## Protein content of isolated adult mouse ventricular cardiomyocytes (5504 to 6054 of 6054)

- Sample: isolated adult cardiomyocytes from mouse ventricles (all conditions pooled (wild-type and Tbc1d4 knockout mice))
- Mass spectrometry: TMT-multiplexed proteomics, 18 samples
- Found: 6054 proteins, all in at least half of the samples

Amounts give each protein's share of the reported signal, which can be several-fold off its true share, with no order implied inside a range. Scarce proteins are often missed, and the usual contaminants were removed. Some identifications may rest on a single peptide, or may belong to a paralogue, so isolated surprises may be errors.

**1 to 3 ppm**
- Alpha- and gamma-adaptin-binding protein p34 (Aagab)
- (Lyso)-N-acylphosphatidylethanolamine lipase (Abhd4)
- BRCA1-A complex subunit Abraxas 1 (Abraxas1)
- Disintegrin and metalloproteinase domain-containing protein 9 (Adam9)
- AKT-interacting protein (Aktip)
- Alpha-1,2-mannosyltransferase ALG9 (Alg9)
- Angiopoietin-related protein 2 (Angptl2)
- Serine/threonine-protein phosphatase 6 regulatory ankyrin repeat subunit B (Ankrd44)
- Apolipoprotein B-100 (Apob)
- Amyloid protein-binding protein 2 (Appbp2)
- Cotranscriptional regulator ARB2A (Arb2a)
- Rho guanine nucleotide exchange factor 18 (Arhgef18)
- Rho guanine nucleotide exchange factor 5 (Arhgef5)
- AT-rich interactive domain-containing protein 1B (Arid1b)
- Arf-GAP with SH3 domain, ANK repeat and PH domain-containing protein 3 (Asap3)
- Ankyrin repeat and SOCS box protein 4 (Asb4)
- Asparagine synthetase [glutamine-hydrolyzing] (Asns)
- Asporin (Aspn)
- Activating transcription factor 7-interacting protein 1 (Atf7ip)
- Autophagy-related protein 2 homolog B (Atg2b)
- Ataxin-3 (Atxn3)
- BAR/IMD domain-containing adapter protein 2-like 1 (Baiap2l1)
- Class E basic helix-loop-helix protein 40 (Bhlhe40)
- Bridging integrator 3 (Bin3)
- Bone morphogenetic protein receptor type-2 (Bmpr2)
- Bromodomain-containing protein 7 (Brd7)
- BTB/POZ domain-containing protein 1 (Btbd1)
- Peripheral plasma membrane protein CASK (Cask)
- Caspase-7 (Casp7)
- Coiled-coil domain-containing protein 8 homolog (Ccdc8)
- Cdc42 effector protein 4 (Cdc42ep4)
- Cell death-inducing p53-target protein 1 (Cdip1)
- Cell surface hyaluronidase (Cemip2)
- Cell cycle exit and neuronal differentiation protein 1 (Cend1)
- Histone H3-like centromeric protein A (Cenpa)
- Pyrethroid hydrolase Ces2e (Ces2e)
- Cingulin-like protein 1 (Cgnl1)
- Cholesin (Chlsn)
- Charged multivesicular body protein 4c (Chmp4c)
- Inhibitor of nuclear factor kappa-B kinase subunit alpha (Chuk)
- Cytosolic iron-sulfur assembly component 2A (Ciao2a)
- Corepressor interacting with RBPJ 1 (Cir1)
- Citron Rho-interacting kinase (Cit)
- Connector enhancer of kinase suppressor of ras 3 (Cnksr3)
- CCR4-NOT transcription complex subunit 4 (Cnot4)
- Collagen alpha-3(IV) chain (Col4a3)
- COP9 signalosome complex subunit 9 (Cops9)
- 4-hydroxybenzoate polyprenyltransferase, mitochondrial (Coq2)
- Cytochrome c oxidase assembly protein COX18, mitochondrial (Cox18)
- Cytochrome c oxidase subunit 6B2 (Cox6b2)
- Death domain-containing protein CRADD (Cradd)
- Cytoplasmic tRNA 2-thiolation protein 1 (Ctu1)
- Cytoplasmic tRNA 2-thiolation protein 2 (Ctu2)
- Stromal cell-derived factor 1 (Cxcl12)
- Ubiquitin carboxyl-terminal hydrolase CYLD (Cyld)
- Cysteine-rich and transmembrane domain-containing protein 1 (Cystm1)
- Death-associated protein 1 (Dap)
- DDB1- and CUL4-associated factor 5 (Dcaf5)
- Differentially expressed in FDCP 8 (Def8)
- Diacylglycerol kinase delta (Dgkd)
- Dynamin-3 (Dnm3)
- Dolichol-phosphate mannosyltransferase subunit 3 (Dpm3)
- Dipeptidyl peptidase 8 (Dpp8)
- Dystrobrevin beta (Dtnb)
- Transcription factor E2F4 (E2f4)
- Enhancer of mRNA-decapping protein 3 (Edc3)
- Eukaryotic elongation factor 2 kinase (Eef2k)
- Ephrin-B1 (Efnb1)
- Very long chain fatty acid elongase 1 (Elovl1)
- Ribosomal RNA small subunit methyltransferase NEP1 (Emg1)
- Ectonucleoside triphosphate diphosphohydrolase 6 (Entpd6)
- Splicing factor ESS-2 homolog (Ess2)
- Exosome complex component RRP4 (Exosc2)
- Exosome complex component RRP41 (Exosc4)
- Fas apoptotic inhibitory molecule 1 (Faim)
- Protein fem-1 homolog B (Fem1b)
- Protein adenylyltransferase FICD (Ficd)
- pre-rRNA 2'-O-ribose RNA methyltransferase FTSJ3 (Ftsj3)
- FUN14 domain-containing protein 1 (Fundc1)
- GA-binding protein alpha chain (Gabpa)
- GAS2-like protein 1 (Gas2l1)
- Non-lysosomal glucosylceramidase (Gba2)
- Glycosyltransferase 8 domain-containing protein 1 (Glt8d1)
- Guanine nucleotide-binding protein-like 3-like protein (Gnl3l)
- N-acetylglucosamine-1-phosphotransferase subunits alpha/beta (Gnptab)
- Vesicle transport protein GOT1B (Golt1b)
- Lysosomal cholesterol signaling protein (Gpr155)
- G protein pathway suppressor 2 (Gps2)
- Gasdermin-D (Gsdmd)
- General transcription factor 3C polypeptide 4 (Gtf3c4)
- Glucoside xylosyltransferase 1 (Gxylt1)
- HAUS augmin-like complex subunit 1 (Haus1)
- HEAT repeat-containing protein 5A (Heatr5a)
- Transcription factor HES-1 (Hes1)
- 3 beta-hydroxysteroid dehydrogenase type 7 (Hsd3b7)
- Intraflagellar transport protein 25 homolog (Ift25)
- Intraflagellar transport-associated protein (Iftap)
- Immunoglobulin superfamily member 1 (Igsf1)
- Interleukin-10 receptor subunit beta (Il10rb)
- Interleukin-1 receptor-associated kinase 1 (Irak1)
- Junctional adhesion molecule C (Jam3)
- BTB/POZ domain-containing adapter for CUL3-mediated RhoA degradation protein 3 (Kctd10)
- BTB/POZ domain-containing protein KCTD21 (Kctd21)
- BTB/POZ domain-containing protein KCTD9 (Kctd9)
- Lysine-specific demethylase 6A (Kdm6a)
- Kelch-like protein 10 (Klhl10)
- LIX1-like protein (Lix1l)
- Low-density lipoprotein receptor-related protein 2 (Lrp2)
- U6 snRNA-associated Sm-like protein LSm6 (Lsm6)
- LysM and putative peptidoglycan-binding domain-containing protein 4 (Lysmd4)
- Leucine zipper putative tumor suppressor 3 (Lzts3)
- ADP-ribose glycohydrolase MACROD2 (Macrod2)
- Transcription factor MafG (Mafg)
- Alpha-mannosidase 2x (Man2a2)
- MAP kinase-activated protein kinase 5 (Mapkapk5)
- Myc-associated zinc finger protein (Maz)
- Germinal-center associated nuclear protein (Mcm3ap)
- Mediator of RNA polymerase II transcription subunit 1 (Med1)
- Mediator of RNA polymerase II transcription subunit 29 (Med29)
- N(6)-adenosine-methyltransferase non-catalytic subunit METTL14 (Mettl14)
- rRNA N(6)-adenosine-methyltransferase METTL5 (Mettl5)
- Alpha-1,6-mannosyl-glycoprotein 2-beta-N-acetylglucosaminyltransferase (Mgat2)
- Ubiquitin carboxyl-terminal hydrolase MINDY-3 (Mindy3)
- Neprilysin (Mme)
- Mortality factor 4-like protein 2 (Morf4l2)
- M-phase phosphoprotein 8 (Mphosph8)
- Large ribosomal subunit protein bL32m (Mrpl32)
- Phosphatidylinositol-3,5-bisphosphate 3-phosphatase MTMR2 (Mtmr2)
- Myotubularin-related protein 9 (Mtmr9)
- Neurobeachin (Nbea)
- NCK-interacting protein with SH3 domain (Nckipsd)
- Nuclear distribution protein nudE-like 1 (Ndel1)
- NADH dehydrogenase [ubiquinone] 1 alpha subcomplex assembly factor 8 (Ndufaf8)
- Sialidase-1 (Neu1)
- Non-homologous end-joining factor 1 (Nhej1)
- NIPA-like protein 3 (Nipal3)
- Nucleolar complex protein 2 homolog (Noc2l)
- Nucleolar complex protein 3 homolog (Noc3l)
- Nocturnin (Noct)
- Polynucleotide 5'-hydroxyl-kinase NOL9 (Nol9)
- Carboxyl-terminal PDZ ligand of neuronal nitric oxide synthase protein (Nos1ap)
- Nuclear receptor 2C2-associated protein (Nr2c2ap)
- Nucleoporin p58/p45 (Nup58)
- Nucleoredoxin (Nxn)
- Protein OS-9 (Os9)
- Ubiquitin thioesterase OTUB2 (Otub2)
- OTU domain-containing protein 6A (Otud6a)
- Polycomb group RING finger protein 5 (Pcgf5)
- Prenylcysteine oxidase 1-like (Pcyox1l)
- Acyltransferase PGAP2 (Pgap2)
- Phosphoglycerate kinase 2 (Pgk2)
- Polyhomeotic-like protein 2 (Phc2)
- Phosphatidylinositol 4-kinase beta (Pi4kb)
- Piezo-type mechanosensitive ion channel component 1 (Piezo1)
- 1-phosphatidylinositol 4,5-bisphosphate phosphodiesterase epsilon-1 (Plce1)
- Proteolipid protein 2 (Plp2)
- Plexin-A2 (Plxna2)
- DNA-directed RNA polymerase II subunit RPB3 (Polr2c)
- DNA-directed RNA polymerases I, II, and III subunit RPABC4 (Polr2k)
- Proteasome maturation protein (Pomp)
- Apoptosis-stimulating of p53 protein 1 (Ppp1r13b)
- Serine/threonine-protein phosphatase 4 catalytic subunit (Ppp4c)
- Serine/threonine-protein phosphatase 4 regulatory subunit 1 (Ppp4r1)
- Peptidylprolyl isomerase domain and WD repeat-containing protein 1 (Ppwd1)
- Prickle-like protein 1 (Prickle1)
- Pre-mRNA-processing factor 39 (Prpf39)
- Proline-rich protein 14 (Prr14)
- PH and SEC7 domain-containing protein 3 (Psd3)
- Proteasome subunit alpha type-8 (Psma8)
- Proteasome assembly chaperone 4 (Psmg4)
- Tyrosine-protein phosphatase non-receptor type 9 (Ptpn9)
- Probable peptidyl-tRNA hydrolase (Ptrh1)
- Peroxisomal membrane protein 4 (Pxmp4)
- Pyrroline-5-carboxylate reductase 1, mitochondrial (Pycr1)
- UPF0488 protein C8orf33 homolog (Q3U6N9)
- UPF0461 protein C5orf24 homolog (Q80X32)
- Uncharacterized protein C3orf18 homolog (Q8BGK9)
- Ras-related protein Rab-7L1 (Rab29)
- Ras-related protein Rab-31 (Rab31)
- Ras-related protein Rab-3D (Rab3d)
- Rap guanine nucleotide exchange factor 4 (Rapgef4)
- Ras GTPase-activating protein 4 (Rasa4)
- GTP-binding nuclear protein Ran, testis-specific isoform (Rasl2-9)
- Ribokinase (Rbks)
- Replication factor C subunit 4 (Rfc4)
- Regulatory factor X-associated protein (Rfxap)
- Rhomboid domain-containing protein 2 (Rhbdd2)
- Ribonuclease H2 subunit A (Rnaseh2a)
- E3 ubiquitin-protein ligase RNF139 (Rnf139)
- E3 ubiquitin-protein ligase RNF146 (Rnf146)
- E3 ubiquitin-protein ligase RNF25 (Rnf25)
- X-linked retinitis pigmentosa GTPase regulator-interacting protein 1 (Rpgrip1)
- Ribonuclease P protein subunit p30 (Rpp30)
- Ribonucleoside-diphosphate reductase subunit M2 B (Rrm2b)
- U3 small nucleolar RNA-interacting protein 2 (Rrp9)
- Radical S-adenosyl methionine domain-containing protein 1, mitochondrial (Rsad1)
- RUS family member 1 (Rusf1)
- SAYSvFN domain-containing protein 1 (Saysd1)
- Protein SCAI (Scai)
- Retinoid-inducible serine carboxypeptidase (Scpep1)
- Alpha-1-antitrypsin 1-5 (Serpina1e)
- Histone-lysine N-methyltransferase SETD1A (Setd1a)
- SH3 and PX domain-containing protein 2A (Sh3pxd2a)
- Sialate O-acetylesterase (Siae)
- Solute carrier family 25 member 33 (Slc25a33)
- Solute carrier family 26 member 6 (Slc26a6)
- Sodium- and chloride-dependent creatine transporter 1 (Slc6a8)
- Y+L amino acid transporter 2 (Slc7a6)
- Stromal membrane-associated protein 1 (Smap1)
- Sorting nexin-13 (Snx13)
- Sorting nexin-24 (Snx24)
- Sortilin (Sort1)
- SPARC-like protein 1 (Sparcl1)
- Spermatogenesis-associated protein 33 (Spata33)
- SPATS2-like protein (Spats2l)
- Splicing regulatory glutamine/lysine-rich protein 1 (Srek1)
- StAR-related lipid transfer protein 13 (Stard13)
- Steryl-sulfatase (Sts)
- Sin3 histone deacetylase corepressor complex component SDS3 (Suds3)
- Inactive C-alpha-formylglycine-generating enzyme 2 (Sumf2)
- Protein SYS1 homolog (Sys1)
- Transcriptional adapter 3 (Tada3)
- Transcription initiation factor TFIID subunit 8 (Taf8)
- Transcription initiation factor TFIID subunit 9B (Taf9b)
- Serine/threonine-protein kinase TAO2 (Taok2)
- Serine/threonine-protein kinase TAO3 (Taok3)
- Transcriptional and immune response regulator (Tcim)
- T-complex protein 11-like protein 1 (Tcp11l1)
- Thy-1 membrane glycoprotein (Thy1)
- Transmembrane protein 120A (Tmem120a)
- Putative divalent cation/proton antiporter TMEM165 (Tmem165)
- Protein O-mannosyl-transferase TMEM260 (Tmem260)
- Mechanosensitive cation channel TMEM63B (Tmem63b)
- Transmembrane and ubiquitin-like domain-containing protein 1 (Tmub1)
- BTB/POZ domain-containing adapter for CUL3-mediated RhoA degradation protein 2 (Tnfaip1)
- Torsin-1A (Tor1a)
- Torsin-3A (Tor3a)
- Tumor necrosis factor receptor type 1-associated DEATH domain protein (Tradd)
- E3 ubiquitin-protein ligase TRIM11 (Trim11)
- Tetraspanin-31 (Tspan31)
- Tubulin--tyrosine ligase (Ttl)
- Alpha-tocopherol transfer protein-like (Ttpal)
- Tubulin alpha-1C chain (Tuba1c)
- Gamma-tubulin complex component 6 (Tubgcp6)
- Tumor suppressor candidate gene 1 protein homolog (Tusc1)
- S-adenosyl-L-methionine-dependent tRNA 4-demethylwyosine synthase TYW1 (Tyw1)
- UbiA prenyltransferase domain-containing protein 1 (Ubiad1)
- E3 ubiquitin-protein ligase UHRF2 (Uhrf2)
- Serine/threonine-protein kinase ULK1 (Ulk1)
- Protein unc-93 homolog B1 (Unc93b1)
- Ubiquinol-cytochrome c reductase complex assembly factor 5 (Uqcc5)
- Upstream stimulatory factor 1 (Usf1)
- Usherin (Ush2A)
- Ubiquitin carboxyl-terminal hydrolase 40 (Usp40)
- U3 small nucleolar RNA-associated protein 18 homolog (Utp18)
- UDP-glucuronic acid decarboxylase 1 (Uxs1)
- VIP peptides (Vip)
- Vitronectin (Vtn)
- WD repeat-containing protein 75 (Wdr75)
- WD repeat-containing protein 81 (Wdr81)
- WD and tetratricopeptide repeats protein 1 (Wdtc1)
- Exportin-T (Xpot)
- Zinc finger protein 37 (Zfp37)
- Protrudin (Zfyve27)
- Zinc finger MYM-type protein 4 (Zmym4)
- Zinc finger protein 593 (Znf593)
- Protein zyg-11 homolog B (Zyg11b)

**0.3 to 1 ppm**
- ABC-type organic anion transporter ABCA8B (Abca8b)
- Actin-related protein 8 (Actr8)
- Type-1 angiotensin II receptor A (Agtr1a)
- Type-1 angiotensin II receptor-associated protein (Agtrap)
- Alpha-ketoglutarate-dependent dioxygenase alkB homolog 4 (Alkbh4)
- Probable RNA/DNA demethylase ALKBH6 (Alkbh6)
- ALS2 C-terminal-like protein (Als2cl)
- Apolipoprotein A-IV (Apoa4)
- AT-rich interactive domain-containing protein 1A (Arid1a)
- ADP-ribosylation factor-like protein 2-binding protein (Arl2bp)
- Arylsulfatase A (Arsa)
- Ankyrin repeat and SOCS box protein 6 (Asb6)
- Set1/Ash2 histone methyltransferase complex subunit ASH2 (Ash2l)
- Atrophin-1 (Atn1)
- Sodium/potassium-transporting ATPase subunit alpha-3 (Atp1a3)
- Axin-1 (Axin1)
- Bublin coiled-coil protein (Bbln)
- Bifunctional apoptosis regulator (Bfar)
- Protein bicaudal D homolog 1 (Bicd1)
- BLOC-1-related complex subunit 8 (Borcs8)
- ADP-ribosyl cyclase/cyclic ADP-ribose hydrolase 2 (Bst1)
- Complement C1q subcomponent subunit C (C1qc)
- E3 ubiquitin-protein ligase CBL-B (Cblb)
- Carbonyl reductase [NADPH] 2 (Cbr2)
- Cyclin-K (Ccnk)
- Complement component C1q receptor (Cd93)
- Serine/threonine-protein kinase MRCK gamma (Cdc42bpg)
- Cadherin-20 (Cdh20)
- Threonylcarbamoyladenosine tRNA methylthiotransferase (Cdkal1)
- Centrosomal protein of 97 kDa (Cep97)
- Cell growth regulator with RING finger domain protein 1 (Cgrrf1)
- Calcium and integrin-binding protein 1 (Cib1)
- Lipid transferase CIDEA (Cidea)
- C-type lectin domain family 2 member D (Clec2d)
- CAP-Gly domain-containing linker protein 2 (Clip2)
- Polyribonucleotide 5'-hydroxyl-kinase Clp1 (Clp1)
- Protein canopy homolog 4 (Cnpy4)
- Collagen alpha-1(XVIII) chain (Col18a1)
- Collagen alpha-1(II) chain (Col2a1)
- CTD small phosphatase-like protein 2 (Ctdspl2)
- Cullin-7 (Cul7)
- Pre-mRNA-splicing factor CWC22 homolog (Cwc22)
- Cytoplasmic FMR1-interacting protein 2 (Cyfip2)
- Dachshund homolog 1 (Dach1)
- Death domain-associated protein 6 (Daxx)
- Drebrin (Dbn1)
- Probable ATP-dependent RNA helicase DDX10 (Ddx10)
- DEP domain-containing mTOR-interacting protein (Deptor)
- Dehydrodolichyl diphosphate synthase complex subunit Dhdds (Dhdds)
- Dynein axonemal assembly factor 5 (Dnaaf5)
- Dynein axonemal assembly factor 9 (Dnaaf9)
- Dynein axonemal light chain 4 (Dnal4)
- Zinc finger protein DPF3 (Dpf3)
- Diphthine methyltransferase (Dph7)
- RNA/RNP complex-1-interacting phosphatase (Dusp11)
- ER degradation-enhancing alpha-mannosidase-like protein 3 (Edem3)
- Histone-lysine N-methyltransferase EHMT1 (Ehmt1)
- Histone-lysine N-methyltransferase EHMT2 (Ehmt2)
- Probable RNA-binding protein EIF1AD (Eif1ad)
- Elongator complex protein 6 (Elp6)
- Echinoderm microtubule-associated protein-like 4 (Eml4)
- Transcription and mRNA export factor ENY2 (Eny2)
- Histone acetyltransferase p300 (Ep300)
- Ephrin type-A receptor 2 (Epha2)
- Electron transfer flavoprotein beta subunit lysine methyltransferase (Etfbkmt)
- Ecotropic viral integration site 5 protein (Evi5)
- Protein phosphatase EYA3 (Eya3)
- Protein FAM107B (Fam107b)
- F-box only protein 3 (Fbxo3)
- F-box only protein 42 (Fbxo42)
- F-box/WD repeat-containing protein 8 (Fbxw8)
- FERRY endosomal RAB5 effector complex subunit 3 (Ferry3)
- FHF complex subunit HOOK-interacting protein 1B (Fhip1b)
- Ribitol 5-phosphate transferase FKRP (Fkrp)
- Friend leukemia integration 1 transcription factor (Fli1)
- Vascular endothelial growth factor receptor 1 (Flt1)
- Formin-like protein 2 (Fmnl2)
- Formin-binding protein 4 (Fnbp4)
- Fibronectin type III domain-containing protein 5 (Fndc5)
- Focadhesin (Focad)
- Fos-related antigen 2 (Fosl2)
- GDP-fucose protein O-fucosyltransferase 4 (Fut11)
- Guanidinoacetate N-methyltransferase (Gamt)
- Growth arrest-specific protein 6 (Gas6)
- Glycerophosphodiester phosphodiesterase domain-containing protein 5 (Gdpd5)
- GDP-D-glucose phosphorylase 1 (Gdpgp1)
- Gap junction gamma-1 protein (Gjc1)
- Bifunctional UDP-N-acetylglucosamine 2-epimerase/N-acetylmannosamine kinase (Gne)
- Guanine nucleotide-binding protein G(I)/G(S)/G(O) subunit gamma-7 (Gng7)
- Glutamate receptor-interacting protein 1 (Grip1)
- General transcription factor IIH subunit 2 (Gtf2h2)
- Guanylate cyclase soluble subunit beta-1 (Gucy1b1)
- Histone H2A type 2-B (H2ac21)
- E3 ubiquitin-protein ligase HECW2 (Hecw2)
- Protein HGH1 homolog (Hgh1)
- 3-hydroxy-3-methylglutaryl-coenzyme A reductase (Hmgcr)
- BLOC-2 complex member HPS5 (Hps5)
- Inhibitor of Bruton tyrosine kinase (Ibtk)
- Interferon-activable protein 205-A (Ifi205a)
- Interferon-induced transmembrane protein 3 (Ifitm3)
- Insulin-like growth factor-binding protein 5 (Igfbp5)
- U3 small nucleolar ribonucleoprotein protein IMP4 (Imp4)
- Inverted formin-2 (Inf2)
- Integrator complex subunit 8 (Ints8)
- Interleukin-1 receptor-associated kinase 4 (Irak4)
- Interferon regulatory factor 2-binding protein 1 (Irf2bp1)
- Inositol 1,4,5-trisphosphate-gated calcium channel ITPR2 (Itpr2)
- Inositol 1,4,5-trisphosphate-gated calcium channel ITPR3 (Itpr3)
- Protein ITPRID2 (Itprid2)
- KAT8 regulatory NSL complex subunit 3 (Kansl3)
- Katanin p60 ATPase-containing subunit A-like 1 (Katnal1)
- N-lysine methyltransferase KMT5A (Kmt5a)
- Keratin, type II cytoskeletal 8 (Krt8)
- LIM domain-binding protein 2 (Ldb2)
- Lysosomal acid lipase/cholesteryl ester hydrolase (Lipa)
- DISP complex protein LRCH3 (Lrch3)
- Leucine-rich repeats and immunoglobulin-like domains protein 1 (Lrig1)
- Protein LTO1 homolog (Lto1)
- Endoplasmic reticulum mannosyl-oligosaccharide 1,2-alpha-mannosidase (Man1b1)
- Mitogen-activated protein kinase kinase kinase kinase 2 (Map4k2)
- Mitogen-activated protein kinase kinase kinase kinase 3 (Map4k3)
- MARCKS-related protein (Marcksl1)
- DNA replication licensing factor MCM5 (Mcm5)
- Mediator of RNA polymerase II transcription subunit 11 (Med11)
- Mediator of RNA polymerase II transcription subunit 18 (Med18)
- Mediator of RNA polymerase II transcription subunit 19 (Med19)
- Alpha-1,3-mannosyl-glycoprotein 4-beta-N-acetylglucosaminyltransferase B (Mgat4b)
- Carbohydrate-responsive element-binding protein (Mlxipl)
- M-phase phosphoprotein 6 (Mphosph6)
- Ras-related protein M-Ras (Mras)
- DNA mismatch repair protein Msh6 (Msh6)
- Metastasis-associated protein MTA3 (Mta3)
- Musculoskeletal embryonic nuclear protein 1 (Mustn1)
- Myosin regulatory light chain 10 (Myl10)
- Negative elongation factor A (Nelfa)
- Negative elongation factor E (Nelfe)
- Nuclear envelope integral membrane protein 1 (Nemp1)
- NFATC2-interacting protein (Nfatc2ip)
- Nuclear factor 1 C-type (Nfic)
- Neuroguidin (Ngdn)
- Nucleoplasmin-3 (Npm3)
- Non-structural maintenance of chromosomes element 3 homolog (Nsmce3)
- m7GpppN-mRNA hydrolase NUDT17 (Nudt17)
- 2-oxoglutarate and iron-dependent oxygenase domain-containing protein 2 (Ogfod2)
- Opioid growth factor receptor-like protein 1 (Ogfrl1)
- P2R1A-PPP2R2A-interacting phosphatase regulator 1 (Pabir1)
- Serine/threonine-protein kinase PAK 4 (Pak4)
- Poly(A) polymerase gamma (Papolg)
- Poly(ADP-ribose) glycohydrolase (Parg)
- Poly(A)-specific ribonuclease PARN (Parn)
- Pre-mRNA cleavage complex 2 protein Pcf11 (Pcf11)
- [Pyruvate dehydrogenase (acetyl-transferring)] kinase isozyme 3, mitochondrial (Pdk3)
- Peroxisomal membrane protein 11C (Pex11g)
- Glucose 1,6-bisphosphate synthase (Pgm2l1)
- PHD finger protein 6 (Phf6)
- Phosphatidylinositol N-acetylglucosaminyltransferase subunit P (Pigp)
- Phosphatidylinositol 4-phosphate 3-kinase C2 domain-containing subunit alpha (Pik3c2a)
- Membrane-associated phosphatidylinositol transfer protein 1 (Pitpnm1)
- Cytosolic phospholipase A2 delta (Pla2g4d)
- Phospholipid phosphatase 1 (Plpp1)
- Phosphomannomutase 1 (Pmm1)
- DNA-directed RNA polymerases I and III subunit RPAC1 (Polr1c)
- DNA-directed RNA polymerase I subunit RPA34 (Polr1g)
- Protein O-mannose kinase (Pomk)
- Pancreatic progenitor cell differentiation and proliferation factor (Ppdpf)
- Prolargin (Prelp)
- Prostacyclin synthase (Ptgis)
- Tyrosine-protein phosphatase non-receptor type 13 (Ptpn13)
- Tyrosine-protein phosphatase non-receptor type 4 (Ptpn4)
- Receptor-type tyrosine-protein phosphatase epsilon (Ptpre)
- Receptor-type tyrosine-protein phosphatase S (Ptprs)
- Uncharacterized protein C3orf38 homolog (Q3TTL0)
- Uncharacterized protein CXorf38 homolog (Q8C5K5)
- Uncharacterized protein KIAA1143 homolog (Q8K039)
- Uncharacterized protein C1orf21 homolog (Q8K207)
- Protein Njmu-R1 (Q9CYI0)
- Ras-related protein Rab-27B (Rab27b)
- Ras-specific guanine nucleotide-releasing factor RalGPS2 (Ralgps2)
- Ribosomal biogenesis factor (Rbis)
- Probable RNA-binding protein 19 (Rbm19)
- RNA-binding protein 33 (Rbm33)
- RNA-binding motif, single-stranded-interacting protein 3 (Rbms3)
- DNA-binding protein Rfx5 (Rfx5)
- Regulator of G-protein signaling 19 (Rgs19)
- Rhomboid-related protein 1 (Rhbdl1)
- E3 ubiquitin-protein ligase RING1 (Ring1)
- E3 ubiquitin-protein ligase RNF34 (Rnf34)
- RPA-interacting protein (Rpain)
- Ribosome production factor 1 (Rpf1)
- Ribonuclease P protein subunit p25-like protein (Rpp25l)
- Active regulator of SIRT1 (Rps19bp1)
- Replication termination factor 2 (Rtf2)
- Secernin-1 (Scrn1)
- Syntenin-2 (Sdcbp2)
- Alpha-1-antitrypsin 1-1 (Serpina1a)
- Glia-derived nexin (Serpine2)
- Sphingosine-1-phosphate phosphatase 1 (Sgpp1)
- SH3 domain-binding protein 1 (Sh3bp1)
- E3 ubiquitin-protein ligase SH3RF2 (Sh3rf2)
- Paired amphipathic helix protein Sin3b (Sin3b)
- Solute carrier family 12 member 9 (Slc12a9)
- Solute carrier family 22 member 3 (Slc22a3)
- Mitoferrin-2 (Slc25a28)
- Sulfate transporter (Slc26a2)
- Solute carrier family 38 member 10 (Slc38a10)
- Solute carrier family 41 member 3 (Slc41a3)
- Anion exchange protein 2 (Slc4a2)
- Mothers against decapentaplegic homolog 1 (Smad1)
- Structural maintenance of chromosomes protein 5 (Smc5)
- Serine palmitoyltransferase 1 (Sptlc1)
- S1 RNA-binding domain-containing protein 1 (Srbd1)
- Serum response factor-binding protein 1 (Srfbp1)
- Serine/threonine-protein kinase 4 (Stk4)
- DNA repair protein SWI5 homolog (Swi5)
- Transcription initiation factor TFIID subunit 1 (Taf1)
- Transcription initiation factor TFIID subunit 7 (Taf7)
- Antigen peptide transporter 1 (Tap1)
- Transcription factor 12 (Tcf12)
- Tyrosine-protein kinase Tec (Tec)
- AP-4 complex accessory subunit Tepsin (Tepsin)
- Serine/threonine-protein kinase tousled-like 2 (Tlk2)
- Transmembrane and coiled-coil domain-containing protein 4 (Tmco4)
- Transmembrane protein 100 (Tmem100)
- Transmembrane protein 115 (Tmem115)
- Transmembrane protein 134 (Tmem134)
- Transmembrane protein 209 (Tmem209)
- Transmembrane protein 33 (Tmem33)
- Troponin I, slow skeletal muscle (Tnni1)
- E3 ubiquitin-protein ligase TRAF7 (Traf7)
- E3 ubiquitin-protein ligase TRIM34B (Trim34b)
- E3 ubiquitin-protein ligase TRIM65 (Trim65)
- tRNA (uracil-5-)-methyltransferase homolog B (Trmt2b)
- Short transient receptor potential channel 4-associated protein (Trpc4ap)
- tRNA 2'-phosphotransferase 1 (Trpt1)
- TSC22 domain family protein 2 (Tsc22d2)
- E3 ubiquitin-protein ligase TTC3 (Ttc3)
- Transcription termination factor 2 (Ttf2)
- TELO2-interacting protein 1 homolog (Tti1)
- Speckle targeted PIP5K1A-regulated poly(A) polymerase (Tut1)
- tRNA wybutosine-synthesizing protein 3 homolog (Tyw3)
- Ubiquitin carboxyl-terminal hydrolase 48 (Usp48)
- U3 small nucleolar RNA-associated protein 25 homolog (Utp25)
- Something about silencing protein 10 (Utp3)
- Protein virilizer homolog (Virma)
- Serine/threonine-protein kinase VRK3 (Vrk3)
- V-set and immunoglobulin domain-containing protein 10 (Vsig10)
- WD repeat and coiled-coil-containing protein (Wdcp)
- WD repeat and FYVE domain-containing protein 2 (Wdfy2)
- WD repeat-containing protein 11 (Wdr11)
- WD repeat domain phosphoinositide-interacting protein 4 (Wdr45)
- WD repeat-containing protein 74 (Wdr74)
- Zinc finger and BTB domain-containing protein 17 (Zbtb17)
- Zinc finger CCCH-type antiviral protein 1 (Zc3hav1)
- Zinc finger C3HC-type protein 1 (Zc3hc1)
- AN1-type zinc finger protein 2B (Zfand2b)
- Zinc finger FYVE domain-containing protein 26 (Zfyve26)
- Zinc fingers and homeoboxes protein 2 (Zhx2)
- Zinc finger protein 131 (Znf131)
- Zinc finger protein 24 (Znf24)
- Zinc finger protein 740 (Znf740)
- Zinc finger protein 830 (Znf830)
- Box C/D snoRNA protein 1 (Znhit6)

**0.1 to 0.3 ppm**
- Activating signal cointegrator 1 complex subunit 1 (Ascc1)
- Breast cancer anti-estrogen resistance protein 1 (Bcar1)
- Cleavage and polyadenylation specificity factor subunit 4 (Cpsf4)
- DENN domain-containing protein 3 (Dennd3)
- Deoxyribonuclease-1-like 1 (Dnase1l1)
- Protein dpy-30 homolog (Dpy30)
- Golgi pH regulator (Gpr89)
- Protein inturned (Intu)
- Inositol-trisphosphate 3-kinase C (Itpkc)
- Histone acetyltransferase KAT7 (Kat7)
- Mast/stem cell growth factor receptor Kit (Kit)
- Endoplasmic reticulum protein SC65 (P3h4)
- 3',5'-cyclic-AMP phosphodiesterase 4D (Pde4d)
- PHD finger protein 14 (Phf14)
- GPI ethanolamine phosphate transferase 3, catalytic subunit (Pigo)
- Rab-like protein 2A (Rabl2)
- Ran-binding protein 6 (Ranbp6)
- Rapamycin-insensitive companion of mTOR (Rictor)
- Secretoglobin family 1C member 1 (Scgb1c1)
- Guanine nucleotide exchange factor VAV2 (Vav2)
- Vacuolar protein sorting-associated protein 54 (Vps54)
- E3 ubiquitin-protein ligase ZNF598 (Znf598)